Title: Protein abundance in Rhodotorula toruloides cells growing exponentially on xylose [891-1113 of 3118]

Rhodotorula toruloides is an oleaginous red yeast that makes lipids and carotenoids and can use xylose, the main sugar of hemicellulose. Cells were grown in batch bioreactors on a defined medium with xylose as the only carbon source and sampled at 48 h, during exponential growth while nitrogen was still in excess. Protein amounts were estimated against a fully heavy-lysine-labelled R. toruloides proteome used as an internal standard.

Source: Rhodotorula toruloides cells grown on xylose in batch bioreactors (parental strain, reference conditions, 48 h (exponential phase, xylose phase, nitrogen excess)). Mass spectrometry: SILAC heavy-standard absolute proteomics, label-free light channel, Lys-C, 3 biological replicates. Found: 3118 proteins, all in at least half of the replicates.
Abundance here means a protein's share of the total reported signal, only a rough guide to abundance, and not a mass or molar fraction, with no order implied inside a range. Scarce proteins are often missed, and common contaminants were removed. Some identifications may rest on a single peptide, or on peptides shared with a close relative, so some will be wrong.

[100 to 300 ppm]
- PIM1 Lon protease homolog, mitochondrial [M7X643]
- RHTO_00004 Ubiquitin-conjugating enzyme E2 M [M7X5F6]
- RHTO_00403 CCCH finger DNA binding protein [M7X7B6]
- RHTO_00494 ATP-dependent 6-phosphofructokinase [M7X6S3]
- RHTO_00664 GTP binding protein [M7WX08]
- RHTO_01039 Mitochondrial ribosomal protein subunit L28 [M7WWT1]
- RHTO_01527 26S proteasome regulatory subunit RPN1 [M7WVJ4]
- RHTO_01725 Alcohol dehydrogenase [M7WUX5]
- RHTO_01732 3-methylcrotonyl-CoA carboxylase alpha subunit [M7WMD7]
- RHTO_01853 Mitochondrial endonuclease [M7WLK5]
- RHTO_02139 Fatty acid synthase subunit alpha, fungi type [M7XM89]
- RHTO_02662 OHCU_decarbox domain-containing protein [M7XAE7]
- RHTO_02775 Ribosomal protein L31, mitochondrial [M7XXQ1]
- RHTO_02886 Cytochrome c oxidase assembly protein COX19 [M7XY00]
- RHTO_02900 Acetoacetate-CoA synthase [M7WX26]
- RHTO_03012 RNA-binding protein Luc7-like 2 [M7XN14]
- RHTO_03086 Macro domain containing protein [M7XYI9]
- RHTO_03699 60S ribosomal protein l28 [M7WQK2]
- RHTO_03865 Cytochrome P450, family 51 (Sterol 14-demethylase) [M7WHV7]
- RHTO_04624 Mitoc_mL59 domain-containing protein [M7X2V7]
- RHTO_04660 Rab family GTPase [M7X2C5]
- RHTO_05020 Uncharacterized protein [M7X416]
- RHTO_05127 G-protein complex alpha subunit [M7WMW2]
- RHTO_05176 C-3 sterol dehydrogenase [M7X6F0]
- RHTO_05661 Macrofage activating glycoprotein [M7WL38]
- RHTO_05727 Xaa-Pro dipeptidase [M7X4M5]
- RHTO_06426 Mitochondrial import protein Mmp37 [M7XE45]
- RHTO_06452 Uracil phosphoribosyltransferase [M7X3T8]
- RHTO_06553 Actin-related protein 2/3 complex subunit 3 [M7WD07]
- RHTO_06852 26S proteasome regulatory subunit t3 [M7XU92]
- RHTO_07403 Peptidase S9, prolyl oligopeptidase [M7WY94]
- RHTO_07439 Cullin 1 [M7WRB3]
- RHTO_07729 Ribonucloprotein [M7XG83]
- RHTO_08030 Aconitate hydratase, mitochondrial [M7WQ73]
- RHTO_08031 Septin [M7XR30]
- RHTO_08143 START-like domain protein [M7WY79]
- RHTO_08148 NADH dehydrogenase [ubiquinone] 1 beta subcomplex subunit 2 [M7WY84]

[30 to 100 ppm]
- AIM41 Altered inheritance of mitochondria protein 41 [M7WRZ3]
- BNA1 3-hydroxyanthranilate 3,4-dioxygenase [M7XKN2]
- FEN1 Flap endonuclease 1 [M7XGX3]
- LSM5 U6 snRNA-associated Sm-like protein LSm5 [M7WK66]
- RHTO_00058 Long-chain acyl-CoA synthetase [M7X6B9]
- RHTO_00095 Carnitine O-acetyltransferase [M7WYG5]
- RHTO_00172 Mitochondrial phosphate carrier protein [M7XPD8]
- RHTO_00191 Thioredoxin-like protein 5 [M7XZL4]
- RHTO_00197 Medium-chain acyl-CoA synthetase [M7XPF9]
- RHTO_00226 Trehalase [M7XZN8]
- RHTO_00230 50S ribosomal protein l27 [M7WYV6]
- RHTO_00249 Proteasome subunit beta [M7X663]
- RHTO_00274 Thiopurine S-methyltransferase [M7X683]
- RHTO_00301 Translation initiation factor eIF-2B beta subunit [M7XZV8]
- RHTO_00378 Programmed cell death protein 5 [M7X795]
- RHTO_00385 Methylmalonate-semialdehyde dehydrogenase [M7WZ88]
- RHTO_00388 NADH dehydrogenase [M7X7A4]
- RHTO_00397 Acyl-CoA dehydrogenase [M7XPW4]
- RHTO_00408 Proline iminopeptidase [M7X7C0]
- RHTO_00410 50S ribosomal protein l15 [M7WZB1]
- RHTO_00481 Glutathione S-transferase domain containing protein [M7Y0E4]
- RHTO_00497 DNA repair protein Nse1 [M7XQ72]
- RHTO_00514 Phosphoribosyl-ATP pyrophosphohydrolase / phosphoribosyl-AMP cyclohydrolase [M7X6U2]
- RHTO_00534 Succinate dehydrogenase (Ubiquinone) cytochrome b subunit [M7X6W8]
- RHTO_00550 Histone-binding protein RBBP4 [M7WZQ1]
- RHTO_00606 Aldo-keto reductase [M7Y0T1]
- RHTO_00662 Zinc finger protein 706 [M7XQA4]
- RHTO_00666 DNA-directed RNA polymerases I, II, and III subunit RPABC5 [M7WPB8]
- RHTO_00762 Protein MAK16 [M7XQJ6]
- RHTO_00785 CHCH domain protein [M7WWM4]
- RHTO_00855 Heterokaryon incompatibility Het-C family protein [M7WWU9]
- RHTO_00875 SnoaL-like domain-containing protein [M7WVJ9]
- RHTO_01035 TPR domain containing protein [M7WW16]
- RHTO_01067 Uracil phosphoribosyltransferase [M7XQ37]
- RHTO_01086 Splicing factor 3A subunit 2 [M7WP76]
- RHTO_01130 CCR4-NOT transcription complex subunit 7/8 [M7WVN3]
- RHTO_01176 Antibiotic biosynthesis monooxygenase domain containing protein [M7WV46]
- RHTO_01200 Stomatin family protein [M7WVV7]
- RHTO_01211 DNA/RNA helicase, DEAD/DEAH box type [M7WV75]
- RHTO_01249 Vacuolar protein sorting-associated protein VPS4 [M7XDY6]
- RHTO_01311 Hydroxyacid-oxoacid transhydrogenase [M7WVH5]
- RHTO_01385 Ribosomal protein L37, mitochondrial [M7XNJ1]
- RHTO_01443 Peptide alpha-N-acetyltransferase [M7WUR2]
- RHTO_01460 Clathrin assembly protein ap47 [M7XNR2]
- RHTO_01494 L-aminoadipate-semialdehyde dehydrogenase [M7WMU5]
- RHTO_01501 Ubiquitin-activating enzyme E1-like [M7XDH3]
- RHTO_01550 Complex I intermediate-associated protein CIA30 [M7WUC2]
- RHTO_01608 Fungal specific transcription factor [M7XMY0]
- RHTO_01633 Zinc-binding alcohol dehydrogenase [M7XN01]
- RHTO_01660 Farnesyl diphosphate synthase [M7WUP1]
- RHTO_01672 PX domain-containing protein [M7WM79]
- RHTO_01683 Phenol 2-monooxygenase [M7XN52]
- RHTO_01718 Phosphatidate cytidylyltransferase [M7XN88]
- RHTO_01754 Pyruvate dehydrogenase X component [M7XMA7]
- RHTO_01778 5-coumarate-CoA ligase [M7WLE9]
- RHTO_01796 ATP-binding cassette, sub-family F, member 3 [M7WTX9]
- RHTO_01850 G2/M transition checkpoint protein Sum2 [M7XC90]
- RHTO_01921 Metallo-beta-lactamase domain containing protein [M7WU89]
- RHTO_02004 Acetyl-CoA carboxylase [M7XLR4]
- RHTO_02028 Short-chain dehydrogenase/reductase SDR family protein [M7WKZ8]
- RHTO_02032 Fatty acid synthase subunit beta, fungi type [M7WSW5]
- RHTO_02085 ATP-dependent Clp protease proteolytic subunit [M7XBS7]
- RHTO_02265 Protein of MTCP1 family [M7XB90]
- RHTO_02273 Glycerol-3-phosphate dehydrogenase [M7WSY9]
- RHTO_02299 Putative actin-binding protein [M7WKE8]
- RHTO_02309 Orotidine-5-phosphate decarboxylase [M7XB86]
- RHTO_02385 Peroxiredoxin Q/BCP [M7XAL7]
- RHTO_02389 Phosphoribosylformylglycinamidine synthase [M7XKV7]
- RHTO_02447 V-type H+-transporting ATPase subunit D [M7WRZ8]
- RHTO_02479 Coatomer protein complex, subunit zeta [M7XL28]
- RHTO_02551 Glutaredoxin 3 [M7XKA6]
- RHTO_02564 Multifunctional tryptophan biosynthesis protein [M7WRD1]
- RHTO_02571 Mortality factor 4-like protein 1 [M7XKC4]
- RHTO_02573 Peptidyl-prolyl cis-trans isomerase [M7WRV6]
- RHTO_02581 Histone H1/H5 [M7XKD8]
- RHTO_02744 50S ribosomal protein l3 [M7XXM3]
- RHTO_02848 3-ketoacyl-CoA thiolase (POT1) [M7X456]
- RHTO_03038 Replication protein A subunit [M7X5F0]
- RHTO_03066 Casein kinase 1 [M7XYH2]
- RHTO_03068 Rsm24p [M7X5H6]
- RHTO_03138 Peptidyl-prolyl cis-trans isomerase [M7X5P1]
- RHTO_03162 Centromere microtubule binding protein cbf5 [M7XYP9]
- RHTO_03182 Splicing factor 3B subunit 4 [M7XYR8]
- RHTO_03287 Methyltransferase type 11 [M7XZ18]
- RHTO_03313 RNA-binding protein Musashi [M7X9K0]
- RHTO_03385 Duf89 domain protein [M7WQV4]
- RHTO_03491 Proteasome subunit alpha type [M7WQW0]
- RHTO_03557 ABC transporter [M7WQI8]
- RHTO_03568 Cytoskeleton assembly control protein Sla2 [M7WII9]
- RHTO_03619 Mitochondrial import inner membrane translocase subunit TIM13 [M7WPV1]
- RHTO_03653 3(2), 5-bisphosphate nucleotidase [M7X8V9]
- RHTO_03696 Small subunit ribosomal protein S16 [M7WI49]
- RHTO_03728 Defective in cullin neddylation protein [M7X924]
- RHTO_03742 MICOS complex subunit [M7XJ61]
- RHTO_03783 Phosphatidyl-N-methylethanolamine N-methyltransferase [M7WQ32]
- RHTO_03785 Uncharacterized protein [M7WHN1]
- RHTO_03880 Zinc-binding alcohol dehydrogenase [M7WHX0]
- RHTO_03906 116 kDa u5 small nuclear ribonucleoprotein component [M7XI91]
- RHTO_04023 Pre-mRNA-processing factor 17 [M7WNX4]
- RHTO_04099 Acyl-protein thioesterase 1 [M7WH81]
- RHTO_04109 S-formylglutathione hydrolase [M7WH87]
- RHTO_04196 Methylenetetrahydrofolate reductase [M7WNN9]
- RHTO_04202 TPR repeat containing protein [M7WNP6]
- RHTO_04305 V-type proton ATPase subunit [M7WN84]
- RHTO_04378 Pre-mRNA-processing factor SLU7 [M7WG30]
- RHTO_04516 Dimeric alpha-beta barrel domain protein [M7X6N3]
- RHTO_04678 ATP-dependent rna helicase dbp5 [M7XKT9]
- RHTO_04716 NAD-dependent epimerase/dehydratase [M7WVB0]
- RHTO_04748 NADP-dependent leukotriene B4 12-hydroxydehydrogenase [M7XL13]
- RHTO_04751 Protein of integral membrane protein, Mpv17/PMP23 family [M7WVF0]
- RHTO_04809 Kynurenine/2-aminoadipate aminotransferase [M7X3E9]
- RHTO_04835 NAD+ diphosphatase [M7X2V8]
- RHTO_04841 Actin ii (Centractin-like protein) [M7WVP2]
- RHTO_04926 Mitochondrial ribosomal protein subunit Rsm25 [M7X368]
- RHTO_04940 Glutathione S-transferase kappa [M7X3V1]
- RHTO_04989 Mitochondrial fission 1 protein [M7XLP1]
- RHTO_05019 Alpha/beta hydrolase [M7XLR2]
- RHTO_05039 Glycogen debranching enzyme, glycoside hydrolase family 13 protein [M7XLS6]
- RHTO_05126 Uncharacterized protein [M7X680]
- RHTO_05136 Thiosulfate/3-mercaptopyruvate sulfurtransferase [M7X693]
- RHTO_05138 Isopentenyl-diphosphate delta-isomerase [M7WMC4]
- RHTO_05242 Ribosome recycling factor [M7XFZ9]
- RHTO_05286 Mitochondrial import inner membrane translocase subunit TIM50 [M7XG51]
- RHTO_05318 Homoaconitase, mitochondrial [M7WMT2]
- RHTO_05321 Thioredoxin [M7XG92]
- RHTO_05382 Peptidase S8 family protein [M7WMD1]
- RHTO_05405 Folylpolyglutamate synthase [M7XFW1]
- RHTO_05438 Aromatic ring-opening dioxygenase [M7WLY8]
- RHTO_05460 Glucose-repressible protein Grg1 [M7WEP1]
- RHTO_05478 NMT1/THI5-like domain containing protein [M7WM40]
- RHTO_05546 Importin beta-2 subunit [M7X569]
- RHTO_05562 Very-long-chain 3-oxoacyl-CoA reductase [M7WLV7]
- RHTO_05571 Aspartyl aminopeptidase [M7X586]
- RHTO_05578 Glutathione transferase omega-1 [M7WLB2]
- RHTO_05684 DnaJ family protein [M7X536]
- RHTO_05705 Dynamin GTPase [M7WLR9]
- RHTO_05711 3-hydroxyacyl-CoA dehydrogenase / 3-hydroxy-2-methylbutyryl-CoA dehydrogenase [M7WL75]
- RHTO_05726 Ser/Thr protein phosphatase family protein [M7XES2]
- RHTO_05756 50S ribosomal protein l17 [M7XEW0]
- RHTO_05801 Protein transport protein SEC23 [M7X4F7]
- RHTO_05818 Mandelate racemase/muconate lactonizing enzyme [M7WKJ1]
- RHTO_05830 Protein farnesyltransferase/geranylgeranyltransferase type-1 subunit alpha [M7XEL7]
- RHTO_05966 Uncharacterized protein [M7WKS6]
- RHTO_05993 Glutamate-5-semialdehyde dehydrogenase [M7WDH6]
- RHTO_06008 DNA-binding SAP domain containing protein [M7XJC1]
- RHTO_06037 Protein of GFA famliy [M7XUV9]
- RHTO_06045 Splicing factor U2AF 35 kDa subunit [M7X147]
- RHTO_06060 UV excision repair protein RAD23 [M7X161]
- RHTO_06239 NADH dehydrogenase (Ubiquinone) flavoprotein 2 [M7X2D0]
- RHTO_06254 Histidinol-phosphate transaminase [M7X2E6]
- RHTO_06257 Pre-mRNA-splicing factor CDC5/CEF1 [M7XVL0]
- RHTO_06276 ATP synthase mitochondrial F1 complex assembly factor 1 [M7WUL9]
- RHTO_06525 Transcription elongation complex subunit Cdc68 [M7WKG7]
- RHTO_06622 Single-stranded DNA binding protein [M7WJI2]
- RHTO_06635 Dolichol-phosphate mannosyltransferase subunit 1 [M7WJE8]
- RHTO_06698 KH domain protein [M7XD86]
- RHTO_06779 Kelch repeat containing protein [M7X0U8]
- RHTO_06780 Elongation factor 3 [M7X097]
- RHTO_06789 Iron/copper transporter Atx1 [M7X0X4]
- RHTO_06850 Iron-sulfur cluster assembly protein [M7X0I3]
- RHTO_06878 CRAL/TRIO domain protein [M7XIW2]
- RHTO_06913 Electron-transferring-flavoprotein dehydrogenase [M7XIZ1]
- RHTO_06925 Glycine dehydrogenase [M7X0P4]
- RHTO_06951 SAM-dependent RNA methyltransferase family protein [M7WTJ2]
- RHTO_06986 Ribosomal rna-processing protein 14, RRP14 [M7WTL8]
- RHTO_07003 Acetylornithine aminotransferase [M7XJ70]
- RHTO_07058 Mitochondrial intermembrane space import and assembly protein [M7WJ92]
- RHTO_07119 Stress responsive alpha beta barrel domain protein [M7WZW7]
- RHTO_07187 20S proteasome subunit,threonine-type endopeptidase [M7XT98]
- RHTO_07223 Peptide alpha-N-acetyltransferase [M7XHV7]
- RHTO_07228 Thioesterase superfamily protein [M7XHW1]
- RHTO_07308 Aldose 1-epimerase [M7XI53]
- RHTO_07356 Nuclear pore complex protein Nup62 [M7WSS4]
- RHTO_07374 30S ribosomal protein s13 [M7X0L1]
- RHTO_07387 Xylose and arabinose reductase [M7WCH0]
- RHTO_07449 GTP cyclohydrolase II [M7WRC4]
- RHTO_07451 Peroxidase [M7XGV7]
- RHTO_07649 Glycerol kinase [M7WRY8]
- RHTO_07663 Glyoxylate reductase [M7WZ22]
- RHTO_07700 Mannosylglycerate hydrolase MGH1-like glycoside hydrolase domain-containing protein [M7WYB0]
- RHTO_07803 Heat shock protein/chaperonin [M7XRT0]
- RHTO_07829 Protein of DUF1682 family [M7XGG1]
- RHTO_07831 GAMM1 protein [M7WXZ3]
- RHTO_07984 Pyridoxine kinase [M7WX10]
- RHTO_08074 PSP1 family protein [M7WXC4]
- SEY1 Protein SEY1 [M7XQN3]